Caenorhabditis elegans atg-4.1 (Cysteine protease atg-4.1)

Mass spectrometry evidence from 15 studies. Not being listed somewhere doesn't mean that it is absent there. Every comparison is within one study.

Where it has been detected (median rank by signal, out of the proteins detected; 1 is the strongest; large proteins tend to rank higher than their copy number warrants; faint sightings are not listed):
dauer larva — #1400 of 3100 (1 study)
young adult — #2500 of 5200 (2 studies, 2200 to 2900)
whole organism — #2600 of 4800 (4 studies, 1600 to 2800)
whole body — #2800 of 5200 (5 studies, 2700 to 3100)
whole animal — #3100 of 5500 (2 studies, 2900 to 3400)
L4 larva — #3300 of 6000 (1 study)

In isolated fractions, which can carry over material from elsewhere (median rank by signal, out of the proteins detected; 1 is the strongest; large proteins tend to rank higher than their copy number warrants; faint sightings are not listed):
whole-animal lysate, soluble fraction — #1200 of 4000 (1 study)

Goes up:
cisplatin (300 ug/ml, 6 h) vs untreated [1-day-old adult Caenorhabditis elegans wild-type worms]: 1.3× (n=4)

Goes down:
L3 larvae (exiting dauer) vs dauer larvae [whole daf-2(e1370) mutant Caenorhabditis elegans larvae]: 7.2× (n=3)